## LOC107938599 (Cytochrome b-c1 complex subunit 7), Gossypium hirsutum

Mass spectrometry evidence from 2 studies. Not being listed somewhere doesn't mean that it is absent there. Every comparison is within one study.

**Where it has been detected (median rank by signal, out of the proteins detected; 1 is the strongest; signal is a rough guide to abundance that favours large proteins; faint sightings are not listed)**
mature pollen: rank 220 of 4400 (1 study)
anther: rank 240 of 3100 (1 study)
pollen: rank 240 of 810 (1 study)
pollen, uninucleate microspore stage: rank 600 of 4400 (1 study)
pollen, binucleate microspore stage: rank 680 of 4500 (1 study)
leaf: rank 580 of 3000 (1 study)
pollen, tetrad stage: rank 850 of 4400 (1 study)